# 30S ribosomal protein S11 (rps11) in Haloferax volcanii [HVO_2782]

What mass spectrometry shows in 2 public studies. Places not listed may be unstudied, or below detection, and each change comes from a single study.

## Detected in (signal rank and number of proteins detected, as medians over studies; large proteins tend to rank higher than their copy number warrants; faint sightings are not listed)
- cultured cells: rank 57 of 2200 (1 study)

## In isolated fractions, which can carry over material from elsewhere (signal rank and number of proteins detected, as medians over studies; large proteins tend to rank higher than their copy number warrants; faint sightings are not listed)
- cultured cells, membranes: rank 21 of 2200 (1 study)
- cultured cells, soluble fraction: rank 69 of 2200 (1 study)